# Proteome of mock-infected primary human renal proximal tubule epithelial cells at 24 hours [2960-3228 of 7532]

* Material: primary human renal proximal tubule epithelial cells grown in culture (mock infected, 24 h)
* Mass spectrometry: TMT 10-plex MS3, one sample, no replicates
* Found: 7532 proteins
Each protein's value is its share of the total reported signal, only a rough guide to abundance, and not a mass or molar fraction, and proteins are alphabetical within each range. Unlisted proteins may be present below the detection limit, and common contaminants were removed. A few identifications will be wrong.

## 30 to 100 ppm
AATF (Protein AATF); ABHD10 (Palmitoyl-protein thioesterase ABHD10, mitochondrial); ADI1 (Acireductone dioxygenase); AKR7A2 (Aflatoxin B1 aldehyde reductase member 2); ANP32B (Acidic leucine-rich nuclear phosphoprotein 32 family member B); AP1M1 (AP-1 complex subunit mu-1); AP3B2 (AP-3 complex subunit beta-2); ARHGAP22 (Rho GTPase-activating protein 22); ARPC5 (Actin-related protein 2/3 complex subunit 5); ARPC5L (Actin-related protein 2/3 complex subunit 5-like protein); ATP13A3 (Polyamine-transporting ATPase 13A3); ATP5IF1 (ATPase inhibitor, mitochondrial); AVEN (Cell death regulator Aven); BABAM1 (BRISC and BRCA1-A complex member 1); BDH1 (D-beta-hydroxybutyrate dehydrogenase, mitochondrial); BHMT (Betaine--homocysteine S-methyltransferase 1); BIN3 (Bridging integrator 3); C11orf54 (Ester hydrolase C11orf54); CAP2 (Adenylyl cyclase-associated protein 2); CAPN7 (Calpain-7); CARS2 (Probable cysteine--tRNA ligase, mitochondrial); CASP2 (Caspase-2).
CAV1 (Caveolin-1); CCN2 (CCN family member 2); CDC123 (Translation initiation factor eIF2 assembly protein); CDC42 (Cell division control protein 42 homolog); CDK17 (Cyclin-dependent kinase 17); CDK5 (Cyclin-dependent kinase 5); CDK6 (Cyclin-dependent kinase 6); CDYL (Chromodomain Y-like protein); CLPP (ATP-dependent Clp protease proteolytic subunit, mitochondrial); COA4 (Cytochrome c oxidase assembly factor 4 homolog, mitochondrial); COASY (Bifunctional coenzyme A synthase); COPS6 (COP9 signalosome complex subunit 6); COPS8 (COP9 signalosome complex subunit 8); CORO2B (Coronin-2B); CROT (Peroxisomal carnitine O-octanoyltransferase); CSNK1D (Casein kinase I isoform delta); DAP (Death-associated protein 1); DCAF6 (DDB1- and CUL4-associated factor 6); DCLK1 (Serine/threonine-protein kinase DCLK1); DCTN5 (Dynactin subunit 5); DDB2 (DNA damage-binding protein 2); DDX28 (Probable ATP-dependent RNA helicase DDX28).
DDX31 (ATP-dependent DNA helicase DDX31); DDX49 (Probable ATP-dependent RNA helicase DDX49); DHRS4 (Dehydrogenase/reductase SDR family member 4); DHRS7 (Dehydrogenase/reductase SDR family member 7); DHX16 (Pre-mRNA-splicing factor ATP-dependent RNA helicase DHX16); DHX37 (Probable ATP-dependent RNA helicase DHX37); DMTN (Dematin); EDC3 (Enhancer of mRNA-decapping protein 3); EDIL3 (EGF-like repeat and discoidin I-like domain-containing protein 3); EEFSEC (Selenocysteine-specific elongation factor); EHD3 (EH domain-containing protein 3); EHMT2 (Histone-lysine N-methyltransferase EHMT2); EIF3K (Eukaryotic translation initiation factor 3 subunit K); EIF4E2 (Eukaryotic translation initiation factor 4E type 2); EIF4EBP1 (Eukaryotic translation initiation factor 4E-binding protein 1); ENY2 (Transcription and mRNA export factor ENY2); EPHA7 (Ephrin type-A receptor 7); F11R (Junctional adhesion molecule A); FAM107B (Protein FAM107B); FAM91A1 (Protein FAM91A1); FLAD1 (FAD synthase); FNBP1 (Formin-binding protein 1).
FPGS (Folylpolyglutamate synthase, mitochondrial); GALK1 (Galactokinase); GALNT11 (Polypeptide N-acetylgalactosaminyltransferase 11); GCFC2 (Intron Large complex component GCFC2); GGA3 (ADP-ribosylation factor-binding protein GGA3); GIPC1 (PDZ domain-containing protein GIPC1); GLE1 (mRNA export factor GLE1); GNAQ (Guanine nucleotide-binding protein G(q) subunit alpha); GNE (Bifunctional UDP-N-acetylglucosamine 2-epimerase/N-acetylmannosamine kinase); GORASP2 (Golgi reassembly-stacking protein 2); GPKOW (G-patch domain and KOW motifs-containing protein); GRB10 (Growth factor receptor-bound protein 10); GRHPR (Glyoxylate reductase/hydroxypyruvate reductase); GTF3C5 (General transcription factor 3C polypeptide 5); GTPBP1 (GTP-binding protein 1); H6PD (GDH/6PGL endoplasmic bifunctional protein); HAGH (Hydroxyacylglutathione hydrolase, mitochondrial); HDAC1 (Histone deacetylase 1); HIBADH (3-hydroxyisobutyrate dehydrogenase, mitochondrial); HINT1 (Adenosine 5'-monophosphoramidase HINT1); HIP1 (Huntingtin-interacting protein 1); HLA-B (HLA class I histocompatibility antigen, B alpha chain).
HLA-C (HLA class I histocompatibility antigen, C alpha chain); HM13 (Signal peptide peptidase); HMGB3 (High mobility group protein B3); HMGCS1 (Hydroxymethylglutaryl-CoA synthase, cytoplasmic); HPS6 (BLOC-2 complex member HPS6); HSBP1 (Heat shock factor-binding protein 1); IDH3G (Isocitrate dehydrogenase [NAD] subunit gamma, mitochondrial); IFT74 (Intraflagellar transport protein 74 homolog); IMPA1 (Inositol monophosphatase 1); INTS11 (Integrator complex subunit 11); INTS4 (Integrator complex subunit 4); JMJD1C (Probable JmjC domain-containing histone demethylation protein 2C); KAT7 (Histone acetyltransferase KAT7); KAT8 (Histone acetyltransferase KAT8); KATNA1 (Katanin p60 ATPase-containing subunit A1); KDM1A (Lysine-specific histone demethylase 1A); KDM3A (Lysine-specific demethylase 3A); KIAA0319L (Dyslexia-associated protein KIAA0319-like protein); KIF20A (Kinesin-like protein KIF20A); KIF20B (Kinesin-like protein KIF20B); KIF26B (Kinesin-like protein KIF26B); KIF3B (Kinesin-like protein KIF3B).
KNL1 (Outer kinetochore KNL1 complex subunit KNL1); LAMA4 (Laminin subunit alpha-4); LAMTOR2 (Ragulator complex protein LAMTOR2); LARS2 (Leucine--tRNA ligase, mitochondrial); LGALS8 (Galectin-8); LPCAT1 (Lysophosphatidylcholine acyltransferase 1); LRRC20 (Leucine-rich repeat-containing protein 20); LRRC42 (Leucine-rich repeat-containing protein 42); LTBR (Tumor necrosis factor receptor superfamily member 3); MAP7D3 (MAP7 domain-containing protein 3); MED15 (Mediator of RNA polymerase II transcription subunit 15); MED16 (Mediator of RNA polymerase II transcription subunit 16); MESD (LRP chaperone MESD); METTL26 (Methyltransferase-like 26); MICALL2 (MICAL-like protein 2); MINK1 (Misshapen-like kinase 1); MISP (Mitotic interactor and substrate of PLK1); MLKL (Mixed lineage kinase domain-like protein); MRPL17 (Large ribosomal subunit protein bL17m); MRPL45 (Large ribosomal subunit protein mL45); MRPL46 (Large ribosomal subunit protein mL46); MRPL47 (Large ribosomal subunit protein uL29m).
MRPL9 (Large ribosomal subunit protein bL9m); MRPS21 (Small ribosomal subunit protein bS21m); MRPS30 (Large ribosomal subunit protein mL65); MRPS6 (Small ribosomal subunit protein bS6m); MRTO4 (mRNA turnover protein 4 homolog); MSRA (Mitochondrial peptide methionine sulfoxide reductase); MTCH1 (Mitochondrial carrier homolog 1); MTCH2 (Mitochondrial carrier homolog 2); MTIF3 (Translation initiation factor IF-3, mitochondrial); MVD (Diphosphomevalonate decarboxylase); MVK (Mevalonate kinase); MYO9A (Unconventional myosin-IXa); NAA35 (N-alpha-acetyltransferase 35, NatC auxiliary subunit); NAB2 (NGFI-A-binding protein 2); NADK2 (NAD kinase 2, mitochondrial); NCK2 (Cytoplasmic protein NCK2); NECAP2 (Adaptin ear-binding coat-associated protein 2); NFKB2 (Nuclear factor NF-kappa-B p100 subunit); NFRKB (Nuclear factor related to kappa-B-binding protein); NHERF2 (Na(+)/H(+) exchange regulatory cofactor NHE-RF2); NHSL1 (NHS-like protein 1); NR2C2 (Nuclear receptor subfamily 2 group C member 2).
NRAS (GTPase NRas); NUP35 (Nucleoporin NUP35); OCIAD1 (OCIA domain-containing protein 1); OS9 (Protein OS-9); PACSIN3 (Protein kinase C and casein kinase substrate in neurons protein 3); PARD6B (Partitioning defective 6 homolog beta); PARP2 (Poly [ADP-ribose] polymerase 2); PATL1 (Protein PAT1 homolog 1); PCBD1 (Pterin-4-alpha-carbinolamine dehydratase); PCYOX1 (Prenylcysteine oxidase 1); PCYT2 (Ethanolamine-phosphate cytidylyltransferase); PDCD6 (Programmed cell death protein 6); PFDN6 (Prefoldin subunit 6); PHC2 (Polyhomeotic-like protein 2); PHKB (Phosphorylase b kinase regulatory subunit beta); PIK3R4 (Phosphoinositide 3-kinase regulatory subunit 4); PINX1 (PIN2/TERF1-interacting telomerase inhibitor 1); PITPNM1 (Membrane-associated phosphatidylinositol transfer protein 1); PITPNM2 (Membrane-associated phosphatidylinositol transfer protein 2); PKP2 (Plakophilin-2); PLIN4 (Perilipin-4); PNISR (Arginine/serine-rich protein PNISR).
POGLUT3 (Protein O-glucosyltransferase 3); POLA1 (DNA polymerase alpha catalytic subunit); PPIP5K2 (Inositol hexakisphosphate and diphosphoinositol-pentakisphosphate kinase 2); PPP1R9B (Neurabin-2); PPP6R1 (Serine/threonine-protein phosphatase 6 regulatory subunit 1); PRKCQ (Protein kinase C theta type); PSME3IP1 (PSME3-interacting protein); PSME4 (Proteasome activator complex subunit 4); PTAR1 (Protein prenyltransferase alpha subunit repeat-containing protein 1); PURA (Transcriptional activator protein Pur-alpha); PWP2 (Periodic tryptophan protein 2 homolog); QSER1 (Glutamine and serine-rich protein 1); QTRT1 (Queuine tRNA-ribosyltransferase catalytic subunit 1); RAB9A (Ras-related protein Rab-9A); RANBP6 (Ran-binding protein 6); RBM6 (RNA-binding protein 6); RBPMS (RNA-binding protein with multiple splicing); RDH11 (Retinol dehydrogenase 11); RELA (Transcription factor p65); RHOB (Rho-related GTP-binding protein RhoB); RIN1 (Ras and Rab interactor 1); RNF25 (E3 ubiquitin-protein ligase RNF25).
RPF2 (Ribosome production factor 2 homolog); RPS29 (Small ribosomal subunit protein uS14); RPTOR (Regulatory-associated protein of mTOR); RTN3 (Reticulon-3); SEL1L (Protein sel-1 homolog 1); SERF2 (Small EDRK-rich factor 2); SFXN1 (Sideroflexin-1); SH3GLB1 (Endophilin-B1); SHOC2 (Leucine-rich repeat protein SHOC-2); SIAE (Sialate O-acetylesterase); SLC29A1 (Equilibrative nucleoside transporter 1); SLC34A2 (Sodium-dependent phosphate transport protein 2B); SLU7 (Pre-mRNA-splicing factor SLU7); SMAD2 (Mothers against decapentaplegic homolog 2); SMNDC1 (Survival of motor neuron-related-splicing factor 30); SMYD2 (N-lysine methyltransferase SMYD2); SNX14 (Sorting nexin-14); SPAG7 (Sperm-associated antigen 7); SPARC (SPARC); SPIN1 (Spindlin-1); SSR4 (Translocon-associated protein subunit delta); STAMBP (STAM-binding protein).
STARD13 (StAR-related lipid transfer protein 13); STK38 (Serine/threonine-protein kinase 38); STX12 (Syntaxin-12); SUMO3 (Small ubiquitin-related modifier 3); TATDN1 (Putative deoxyribonuclease TATDN1); TCIRG1 (V-type proton ATPase 116 kDa subunit a 3); TEX2 (Testis-expressed protein 2); TGFBR2 (TGF-beta receptor type-2); TGFBRAP1 (Transforming growth factor-beta receptor-associated protein 1); THOC3 (THO complex subunit 3); THSD4 (Thrombospondin type-1 domain-containing protein 4); TIAL1 (Nucleolysin TIAR); TIMM50 (Mitochondrial import inner membrane translocase subunit TIM50); TINAGL1 (Tubulointerstitial nephritis antigen-like); TMCO1 (Calcium load-activated calcium channel); TOM1L2 (TOM1-like protein 2); TOR1B (Torsin-1B); TRAF2 (TNF receptor-associated factor 2); TRIM32 (E3 ubiquitin-protein ligase TRIM32); TRIM47 (E3 ubiquitin-protein ligase TRIM47); TRMT10A (tRNA methyltransferase 10 homolog A); TRMT6 (tRNA (adenine(58)-N(1))-methyltransferase non-catalytic subunit TRM6).
TRPM4 (Transient receptor potential cation channel subfamily M member 4); TRUB1 (Pseudouridylate synthase TRUB1); TSPYL5 (Testis-specific Y-encoded-like protein 5); TTC27 (Tetratricopeptide repeat protein 27); TXNRD2 (Thioredoxin reductase 2, mitochondrial); UBA5 (Ubiquitin-like modifier-activating enzyme 5); UBE2G1 (Ubiquitin-conjugating enzyme E2 G1); UBE4A (Ubiquitin conjugation factor E4 A); UBR3 (E3 ubiquitin-protein ligase UBR3); UCHL5 (Ubiquitin carboxyl-terminal hydrolase isozyme L5); UFD1 (Ubiquitin recognition factor in ER-associated degradation protein 1); UGGT2 (UDP-glucose:glycoprotein glucosyltransferase 2); UGT1A5 (UDP-glucuronosyltransferase 1A5); USP25 (Ubiquitin carboxyl-terminal hydrolase 25); VPS25 (Vacuolar protein-sorting-associated protein 25); VRK2 (Serine/threonine-protein kinase VRK2); WDR18 (WD repeat-containing protein 18); WDR4 (tRNA (guanine-N(7)-)-methyltransferase non-catalytic subunit WDR4); WDR48 (WD repeat-containing protein 48); WDR73 (Integrator complex assembly factor WDR73); WDR74 (WD repeat-containing protein 74); XIAP (E3 ubiquitin-protein ligase XIAP).
XPC (DNA repair protein complementing XP-C cells); XRCC1 (DNA repair protein XRCC1); ZCCHC8 (Zinc finger CCHC domain-containing protein 8); ZNF330 (Zinc finger protein 330); ZNF800 (Zinc finger protein 800).